# purH (Bifunctional purine biosynthesis protein PurH), Proteus mirabilis

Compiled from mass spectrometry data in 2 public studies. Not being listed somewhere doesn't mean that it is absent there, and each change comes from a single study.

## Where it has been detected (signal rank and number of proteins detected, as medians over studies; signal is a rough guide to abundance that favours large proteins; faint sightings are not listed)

  cultured cells  #180 of 1700 (1 study)
  biofilm (Proteus mirabilis with Escherichia coli)  #910 of 5300 (1 study)
  biofilm (Proteus mirabilis with Escherichia coli with Enterococcus faecalis)  #950 of 5700 (1 study)
  biofilm (Proteus mirabilis with Enterococcus faecalis)  #980 of 5000 (1 study)